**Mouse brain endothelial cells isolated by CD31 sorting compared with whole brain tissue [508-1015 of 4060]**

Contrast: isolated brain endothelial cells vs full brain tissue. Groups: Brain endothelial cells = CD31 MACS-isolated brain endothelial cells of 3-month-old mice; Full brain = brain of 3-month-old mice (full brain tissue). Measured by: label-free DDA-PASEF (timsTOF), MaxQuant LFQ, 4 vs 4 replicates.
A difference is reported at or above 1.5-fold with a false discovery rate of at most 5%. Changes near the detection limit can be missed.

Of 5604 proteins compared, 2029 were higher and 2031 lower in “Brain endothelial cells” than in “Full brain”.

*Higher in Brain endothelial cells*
gene_name	fold	same_direction_in
Ptgs1	27×	4/4
Plcg2	27×	4/4
Ggt5	26×	4/4
Lamb1	26×	4/4
Tns1	26×	4/4
Cpne3	26×	4/4
Anxa4	26×	4/4
Pxn	25×	4/4
Rapgef3	25×	4/4
Adam17	25×	4/4
Flt1	25×	4/4
H2-L	24×	4/4
Cdh5	24×	4/4
Itgb1	24×	4/4
Slc6a20a/Slc6a20b	24×	4/4
P4ha1	24×	4/4
Bcam	24×	4/4
Gbp9	23×	4/4
Podxl	23×	4/4
Cnn2	23×	4/4
Ctcf	23×	4/4
Plat	23×	4/4
Itpr3	22×	4/4
Cox4i2	22×	4/4
H2bc4/H2bc18/H2bc9/…	22×	4/4
Fcho2	22×	4/4
Dennd3	22×	4/4
Gvin1	22×	4/4
Myh11	22×	4/4
Ano6	22×	4/4
Tor1aip2	21×	4/4
Mcc	21×	4/4
Myl9	21×	4/4
Parvb	21×	4/4
Tmtc3	20×	4/4
Nherf2	20×	4/4
Rnf213	20×	4/4
H2az2/H2az1	20×	4/4
Znf22	20×	4/4
Acss3	20×	4/4
Slc2a1	20×	4/4
Dennd4c	20×	4/4
Poglut3	20×	4/4
Mecp2	19×	4/4
Erap1	19×	4/4
Pml	19×	4/4
Utrn	19×	4/4
Tdrp	19×	4/4
Pdlim3	19×	4/4
Myo1c	19×	4/4
Tagln2	19×	4/4
Casp6	18×	4/4
Esyt2	18×	4/4
Slc7a1	18×	4/4
Ifi47	18×	4/4
Slc12a4	18×	4/4
Palmd	18×	4/4
Ca4	18×	4/4
Vim	18×	4/4
Lmnb1	17×	4/4
Thoc6	17×	4/4
Igf1r	17×	4/4
Uba7	17×	4/4
Inpp5d	17×	4/4
Ptprm	17×	4/4
Ptbp3	17×	4/4
Gatm	17×	4/4
Ttr	16×	4/4
Crip1	16×	4/4
Caskin2	16×	4/4
Hspb1	16×	4/4
Cyp20a1	16×	4/4
Unc45a	16×	4/4
Gpx7	16×	4/4
Sin3a	16×	4/4
Pdgfrb	16×	4/4
Ubtf	16×	4/4
H2-Q10	16×	4/4
Ddx18	16×	4/4
Cald1	15×	4/4
Akr1c14	15×	4/4
Anxa3	15×	4/4
Fyco1	15×	4/4
Ilk	15×	4/4
Phactr4	15×	4/4
Son	15×	4/4
Mxra7	15×	4/4
Nipbl	15×	4/4
Adh1	15×	4/4
Mospd2	15×	4/4
Sh3bp4	15×	4/4
Tjp2	15×	4/4
H1-0	14×	4/4
Msn	14×	4/4
Enpp2	14×	4/4
Entpd1	14×	4/4
Fmo5	14×	4/4
Pum3	14×	4/4
Lmna	14×	4/4
Tmlhe	14×	4/4
Supt16h	14×	4/4
Lama2	14×	4/4
Gar1	14×	4/4
Ece1	14×	4/4
Abcg2	14×	4/4
Lpcat2	14×	4/4
Lgals3bp	13×	4/4
H6pd	13×	4/4
Pdlim2	13×	4/4
Serpinh1	13×	4/4
Flna	13×	4/4
Mylk	13×	4/4
Rad21	13×	4/4
Aoc3	13×	4/4
Tln1	13×	4/4
Galnt1	13×	4/4
Pofut1	13×	4/4
Ephx1	12×	4/4
Slc25a24	12×	4/4
Meaf6	12×	4/4
Thoc2	12×	4/4
Vtn	12×	4/4
Cd2ap	12×	4/4
Raver1	12×	4/4
Ybx1	12×	4/4
Mrc1	12×	4/4
Fbl	12×	4/4

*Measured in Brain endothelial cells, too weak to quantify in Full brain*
gene	replicates_detected
Pold2	4/4
Nelfcd	4/4
Nsmce1	4/4
Sp1	4/4
Slc52a3	4/4
Osmr	4/4
Nfyc	4/4
Pdia5	4/4
Fli1	4/4
Scarb1	4/4
Hkdc1	4/4
Ppp1r18	4/4
Slc38a5	4/4
Ppic	4/4
Itgb4	4/4
Lmod1	4/4
Tgfb1	4/4
Ushbp1	4/4
Exosc8	4/4
Tes	4/4
Cwc22	4/4
Grap	4/4
Serinc3	4/4
Ano1	4/4
Bmx	4/4
Fuca1	4/4
Ccdc12	4/4
Cux1	4/4
Crybg3	4/4
Atp10a	4/4
Card19	4/4
Adam15	4/4
Tgtp1/Tgtp2	4/4
Mgat2	4/4
Syf2	4/4
Ncbp2	4/4
Arhgap29	4/4
Mphosph8	4/4
Rsf1	4/4
Usp6nl	4/4
Selenon	4/4
Reck	4/4
Tcaf2	4/4
Ephb4	4/4
Hycc1	4/4
Slc5a5	4/4
Gtpbp4	4/4
Kat7	4/4
Fam50a	4/4
Msrb3	4/4
Slc35f2	4/4
Crygn	4/4
Tmem260	4/4
Phldb2	4/4
Tor1a	4/4
Rsph1	4/4
Pkd2	4/4
Thoc7	4/4
Ifit2	4/4
Ogfod3	4/4
Stard13	4/4
Morc3	4/4
Parp14	4/4
Lmf1	4/4
Mrgbp	4/4
Parl	4/4
Lama4	4/4
Nfxl1	4/4
Lef1/Tcf7l2	4/4
Samd9l	4/4
Cant1	4/4
Mov10	4/4
Poglut2	4/4
Ttc21a	4/4
Pou2f1/Pou2f3/Pou2f2	4/4
Colgalt2	4/4
Dcxr	4/4
Uxs1	4/4
Fkbp10	4/4
Eppk1	4/4
Rin3	4/4
Nol9	4/4
Dlc1	4/4
Ing5	4/4
Tapbpl	4/4
Pde8a	4/4
Cactin	4/4
Rpl7l1	4/4
Mto1	4/4
Rbfox2	4/4
Llgl2	4/4
Usf1	4/4
Hmbox1	4/4
Piezo1	4/4
Supt4h1b/Supt4h1a	4/4
Shc1	4/4
Pde3a	4/4
Hdac7	4/4
Irf9	4/4
Smug1	4/4
Ugt1a7	4/4
Llph	4/4
Stk10	4/4
Ints6/Ints6l	4/4
Abcd4	4/4
Rdh10	4/4
Kdr	4/4
Mapk12	4/4
Hpgds	4/4
Def6	4/4
Rhbdf2	4/4
Col6a3	4/4
Parp4	4/4
St6galnac3	4/4
Dennd2b	4/4
Slc38a10	4/4
Cwc27	4/4
Tgoln1/Tgoln2	4/4
Krit1	4/4
Parp10	4/4
St6galnac2	4/4
Abhd2	4/4
Nudt13	4/4
Taf4	4/4
Pigg	4/4
Ncf1	4/4
Ak7	4/4

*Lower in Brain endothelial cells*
gene	fold	same_direction_in
Cyp46a1	55×	4/4
Dgkb	54×	4/4
Dlg4	54×	4/4
Ptk2b	53×	4/4
Lgi3	53×	4/4
Nptx1	53×	4/4
Pde4b	52×	4/4
Kalrn	52×	4/4
Scn1b	52×	2/2
Pacsin1	51×	4/4
Cadm3	51×	4/4
Ryr2	50×	4/4
Sptbn4	50×	4/4
Dnm1	49×	4/4
Ank2	48×	4/4
Alcam	48×	4/4
Erc2	48×	4/4
Phyhip	47×	4/4
Phyhipl	45×	4/4
Calb2	45×	4/4
Dbn1	45×	4/4
Map1a	45×	4/4
Lsamp	44×	2/2
Grm1	44×	4/4
Syngr3	44×	4/4
Cntn1	43×	4/4
Plppr4	42×	2/2
Sik3	42×	4/4
Dmxl2	41×	4/4
Camk2a	41×	4/4
Kctd16	41×	2/2
Penk	40×	2/2
Sgtb	40×	2/2
Mag	39×	4/4
Ppp1r1a	39×	4/4
Kif21a	39×	4/4
Opcml	39×	4/4
Cttnbp2	39×	4/4
Magi2	39×	3/3
Plxna4	39×	4/4
Atp6v1g2	38×	4/4
Ctnnd2	38×	4/4
Tnik	38×	2/2
Pmm1	38×	3/3
Srcin1	38×	4/4
Gng4	37×	2/2
Sirpa	37×	4/4
Syt1	37×	4/4
Gga3	37×	4/4
Trim2	36×	4/4
Nap1l5	36×	4/4
Mal2	36×	3/3
Epha4	36×	4/4
Ppp3cb	35×	4/4
Igsf8	34×	4/4
Adgrl3	34×	2/2
Wasf3	34×	3/3
Rogdi	34×	4/4
Slc32a1	34×	3/3
Eno2	32×	4/4
Rab3a	32×	4/4
Scg2	32×	2/2
Ntm	32×	3/3
Cpne4	32×	2/2
Sv2a	31×	4/4
Basp1	31×	4/4
Gng3	31×	4/4
Aspa	30×	4/4
Ocrl	30×	4/4
Hapln4	30×	2/2
Habp4	30×	4/4
Scai	30×	4/4
Gabbr2	29×	3/3
Wasf1	29×	4/4
Pex5l	29×	4/4
Septin6	28×	4/4
Nckipsd	28×	4/4
Gpsm1	28×	3/3
Als2	28×	3/3
Tsc1	27×	4/4
Gas7	27×	4/4
Cadm1	27×	4/4
Ntrk2	27×	2/2
Dync1i1	27×	4/4
Gsto1	26×	4/4
Cspg5	26×	4/4
Gdap1	26×	4/4
Mical3	26×	4/4
Sgsm1	26×	4/4
Nbea	25×	4/4
Gda	25×	4/4
Cadm4	25×	3/3
Lingo1	25×	2/2
Cyfip2	25×	4/4
Pcyt2	25×	4/4
Kcnma1	24×	4/4
Tbc1d24	24×	4/4
Tubb4a	24×	4/4
Camk1d	24×	2/2
Cntnap2	23×	2/2
Napb	23×	4/4
Cit	23×	2/2
Shank1	23×	3/3
Atg2b	23×	3/3
Dclk2	23×	3/3
Rab39b	22×	2/2
Atp1a3	22×	4/4
Asns	22×	4/4
Opalin	22×	2/2
Nrxn3	21×	2/2
Mark1	21×	4/4
Nmt2	21×	4/4
Stxbp1	21×	4/4
Nrxn2	21×	2/2
Armt1	21×	4/4
Stx1b	21×	4/4
Gnai1	21×	4/4
Acot7	20×	4/4
Calb1	20×	4/4
Nos1	20×	4/4
Ly6h	20×	4/4
Pcp4	20×	4/4
Crtc1	20×	4/4
Neo1	20×	4/4
Snap91	20×	4/4
Cntnap1	20×	4/4
Epb41l1	20×	4/4

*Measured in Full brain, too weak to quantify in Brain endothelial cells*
gene	replicates_detected
Cyth2	4/4
Asphd2	4/4
Dlgap3	4/4
Slc7a10	4/4
Pkib	4/4
Glra1	4/4
Rtkn	4/4
Slc7a8	4/4
Castor2	4/4
Efnb2	4/4
Slc35g2	4/4
Scn3b	4/4
Acan	4/4
Gpc1	4/4
Clvs2	4/4
Prickle2	4/4
Ntrk3	4/4
Amigo1	4/4
Kcnab1	4/4
Kcna6	4/4
Ddx19b	4/4
Cldn10	4/4
Th	4/4
Chn1	4/4
Adgrb3	4/4
Slc20a1	4/4
Ephb3	4/4
Tiam2	4/4
Cdh11	4/4
Prmt7	4/4
Ube2f/Ube2fb	4/4
Tusc2	4/4
Larp6	4/4
Tmem132b	4/4
Chga	4/4
Spata2l	4/4
Ppp1r3f	4/4
Raf1	4/4
Lin7b	4/4
Sdc3	4/4
Serpinb1b	4/4
Cmip	4/4
Pnck	4/4
Brinp2	4/4
Rbfox3	4/4
Itih3	4/4
Ca10	4/4
Dusp15	4/4
Rhof	4/4
Scrg1	4/4
Eef1akmt4-Ece2	4/4
Sez6	4/4
Stmn2	4/4
Slc18a2	4/4
Unc13c	4/4
Arhgef9	4/4
Sdk2	4/4
Cnnm1	4/4
Ipcef1	4/4
Slc13a5	4/4
B630019K06Rik	4/4
Tmem132a	4/4
Rnf123	4/4
Plekhb1	4/4
Elfn2	4/4
Trappc14	4/4
Cacnb3	4/4
Cacng7	4/4
Rbfox1	4/4
Slitrk1	4/4
Cep76	4/4
GOLGA7B	4/4
Nlgn1	4/4
Syt3	4/4
Pcdh9	4/4
Olfm2	4/4
Kcna4	4/4
Scn4b	4/4
Lzts1	4/4
Taok2	4/4
Grid2ip	4/4
Tnfrsf21	4/4
Pak5	4/4
Rims4	4/4
Lrrtm2	4/4
Rps6ka2	4/4
Mast1	4/4
Rabepk	4/4
Usp31	4/4
Npdc1	4/4
Purg	4/4
Ppp1r17	4/4
Ntng1	4/4
Heph	4/4
Pcdhgc5	4/4
Shisa9	4/4
Mvd	4/4
Dner	4/4
Grin2a	4/4
Kcnab3	4/4
Tubb1	4/4
Tbc1d22b	4/4
Elfn1	4/4
Unc5c	4/4
Cbarp	4/4
Ttc39c	4/4
Ptpre	4/4
Gabra5	4/4
S1pr5	4/4
Rftn1	4/4
Prelid3a	4/4
Tenm1	4/4
Plxdc1	4/4
Cuedc2	4/4
Megf10	4/4
Slc9a7	4/4
Cpne9	4/4
Kcnj6	4/4
Pde1c	4/4
Nlgn4l	4/4
Mllt11	4/4
Lrfn1	4/4
Pcdh7	4/4
Fam163b	4/4
Tbr1	4/4
Kcnip2	4/4
Elp6	4/4